Rattus norvegicus ATP-binding cassette sub-family C member 2 (Abcc2)

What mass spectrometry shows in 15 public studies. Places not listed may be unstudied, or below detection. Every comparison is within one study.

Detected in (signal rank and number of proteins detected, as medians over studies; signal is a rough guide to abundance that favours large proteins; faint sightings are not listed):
- liver: #890 of 3300 (13 studies, middle half 590 to 1100)
- primary hepatocytes: #1100 of 2200 (1 study)
- kidney: #4500 of 7600 (2 studies, 4100 to 5000)

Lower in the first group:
- pregnancy (day 18 of gestation) vs non-pregnant [liver of adult female Wistar rats]: 1.6-fold (n=7)
- collagenase (24 h) vs untreated [precision-cut liver slices from adult Wistar rats cultured ex vivo]: 1.7-fold (n=3)
- ZSF1 obese HFpEF vs WKY control [liver of rats]: 1.8-fold (n=5)

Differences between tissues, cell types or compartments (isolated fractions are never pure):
- liver vs brain [Rattus norvegicus]: quantified only in liver (n=8, technical repeats)
- testis vs liver, both fresh frozen [Rattus norvegicus]: quantified only in liver frozen (n=4)